== Transcription factor GATA-4 (GATA4) in Homo sapiens [P43694] ==

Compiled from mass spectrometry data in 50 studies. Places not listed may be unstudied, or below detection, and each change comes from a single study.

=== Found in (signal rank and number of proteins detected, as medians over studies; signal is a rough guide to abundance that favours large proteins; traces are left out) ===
• jejunal mucosa — #1500 of 6400 (1 study)
• jejunal enterocytes — #2100 of 6200 (1 study)
• lentoid bodies — #3100 of 8700 (1 study)
• jejunal enteroids — #2800 of 6700 (1 study)
• SK-N-BE(2) cells — #3200 of 7600 (1 study)
• iPSC-derived cardiomyocytes — #3100 of 6000 (3 studies, 1900 to 3400)
• cardiac organoids — #3300 of 5000 (2 studies, 2200 to 4400)
• hESC-derived organoids — #4100 of 7200 (1 study)
• HepG2 cells — #4500 of 7700 (5 studies, 3100 to 5300)
• HEK293T cells — #3800 of 5700 (3 studies, 3600 to 3900)
• Huh7 cells — #4900 of 7900 (4 studies, 3800 to 6600)
• SH-SY5Y cells — #5200 of 8100 (2 studies, 4400 to 6000)
• Huh7 cells (Homo sapiens with Severe acute respiratory syndrome coronavirus 2) — #5100 of 7600 (1 study)
• HEK293 cells — #5500 of 8300 (2 studies, 5000 to 6000)
• T-REx-293 cells — #6200 of 8900 (1 study)
• 1321N1 cells — #7100 of 11000 (1 study)

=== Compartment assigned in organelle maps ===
• nucleus — HEK293 cells

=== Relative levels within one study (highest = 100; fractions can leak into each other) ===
• Huh7 cells 100, Hep3B cells 91, HuH-1 cells 46, HepG2 cells 43, down to HuH-6 cells 1
• Huh7 cells 100, Hep3B cells 91, HuH-1 cells 47, HepG2 cells 43, down to Huh-6 cells 1

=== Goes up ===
• chronic heat stress 39 °C for 1 day vs 37 °C, wild type — human HEK293T cells — 1.7× (n=3)
• cPDS vs untreated — human HEK293T cells — 1.6× (n=5)
• induced hepatocytes vs iPSCs, both control — induced hepatocytes differentiated from human iPSCs in culture vs human induced pluripotent stem cells — quantified only in iHep control (n=5)
• day 7 of differentiation vs day 0 iPSCs — human Ff-I01 iPSCs differentiated into hepatocyte-like cells in 2D culture — 1.4× (n=3)
• day 9 of differentiation vs day 0 iPSCs — human Ff-I01 iPSCs differentiated into hepatocyte-like cells in 2D culture — 1.6× (n=3)
• day 11 of differentiation vs day 0 iPSCs — human Ff-I01 iPSCs differentiated into hepatocyte-like cells in 2D culture — 1.3× (n=3)
• basal-out suspension culture vs Matrigel culture, both in differentiation medium for 6 days — human jejunal enteroids derived from adult stem cells — 1.6× (n=4)
• apical-out suspension culture vs Matrigel culture, both in differentiation medium for 6 days — human jejunal enteroids derived from adult stem cells — 2.4× (n=4)
• 50 µM forskolin (24 h) vs ethanol solvent control — human KGN granulosa tumor cells — 1.6× (n=3)
• co-culture with neural progenitor cells vs spheroids alone — human MCF-7 breast cancer cells FACS-sorted from 3D spheroids — 2.4× (n=4)
• retinoic acid then retinoic acid plus TPA in 10% FBS for 6 days vs undifferentiated — human SH-SY5Y neuroblastoma cells — quantified only in high RA/TPA d6 (n=3)

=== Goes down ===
• NDUFAF4 knockout vs wild type — human HEK293T cells — 1.6× (n=3)
• 1000 nM PTN vs untreated — human iPSC-derived microglia-like cells — 1.7× (n=4)
• day 13 of differentiation vs day 0 iPSCs — human Ff-I01 iPSCs differentiated into hepatocyte-like cells in 2D culture — 1.6× (n=3)
• day 17 of differentiation vs day 0 iPSCs — human Ff-I01 iPSCs differentiated into hepatocyte-like cells in 2D culture — 3× (n=2)
• day 21 of differentiation vs day 0 iPSCs — human Ff-I01 iPSCs differentiated into hepatocyte-like cells in 2D culture — 3.5× (n=3)
• chronic BRAF-inhibitor resistant vs parental, both DMSO-treated — human K029A melanoma cells — 2.3× (n=3)
• long-term estrogen-deprived (LTED) vs parental, both serum-starved and unstimulated — human MCF7 breast cancer cells — quantified only in parental 0 min (n=3)
• doxycycline-induced CTTN knockdown vs uninduced — Mel-167 circulating melanoma tumor cell line with doxycycline-inducible CTTN shRNA — 5.3× (n=3)
• PRLX-93936 (500 nM, 10 h) vs DMSO — human PANC-1 pancreatic cancer cells — 1.6× (n=3)
• day 59 duct-like organoids vs day 13 pancreatic progenitors — pancreatic cells differentiated in vitro from human embryonic stem cell line HUES8 — 1.8× (n=3)
• differentiated vs undifferentiated, wild type — human SH-SY5Y neuroblastoma cells — 1.8× (n=3)
• FT671 vs DMSO, undifferentiated — human SH-SY5Y neuroblastoma cells — 1.9× (n=3)
• 100 mM ethanol for 48 h vs untreated — human VL-17A cells (HepG2 derivative overexpressing alcohol dehydrogenase and CYP2E1) — 1.5× (n=5)

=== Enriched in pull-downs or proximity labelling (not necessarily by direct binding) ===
• EHMT2-BirA*Flag pull-down vs BirA*Flag alone — streptavidin pull-downs from human HEK293 cells — quantified only in EHMT2 BioID (n=3)
• BirA*Flag-tLT330 pull-down vs BirA*Flag alone — streptavidin pull-downs from human HEK293 cells — 3.8× (n=3)
• GlcNAz labeling vs no GlcNAz — GlcNAz click-chemistry pull-downs from human HEK293T cells — 5.2× (n=3)
• N-terminal BirA-PAX3-FOXO1 proximity labelling vs BirA alone — streptavidin pull-downs of biotinylated proteins from human HEK293T cells — quantified only in N-BirA PAX3-FOXO1 (n=4)
• C-terminal BirA-PAX3-FOXO1 proximity labelling vs BirA alone — streptavidin pull-downs of biotinylated proteins from human HEK293T cells — quantified only in C-BirA PAX3-FOXO1 (n=4)
• organic solvent extraction followed by Ti4+-IMAC capture vs total cell lysate — human 293T cells — quantified only in Ti4+-IMAC capture (n=3)
• MAFG miniTurbo pull-down (DMSO) vs NLS-miniTurbo control — streptavidin pull-downs of biotinylated proteins from human HEK293T cells expressing miniTurbo fusions — quantified only in MAFG DMSO (n=2)
• anti-GATA4 pull-down from wild-type vs GATA4-knockout cells — anti-GATA4 pull-downs from nuclear extracts of human iPSC-derived cardiac progenitors — quantified only in wild type (n=3)
• TurboID-MAFG proximity labeling vs TurboID-NLS control — streptavidin pull-downs of biotinylated proteins from human WM164 melanoma cells expressing TurboID — 41× (n=3)

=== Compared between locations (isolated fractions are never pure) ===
• nuclear fraction vs cytoplasmic fraction — Homo sapiens HEK293F cells — quantified only in nucleus input (n=4)

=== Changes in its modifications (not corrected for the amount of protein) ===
• S412 phosphorylation (P43694): 10% serum (10 min) vs untreated — human cardiac myocytes (HCM) in culture — 4.8× lower (n=4)
• S417 phosphorylation (P43694): 10% serum (10 min) vs untreated — human cardiac myocytes (HCM) in culture — 2.1× higher (n=4)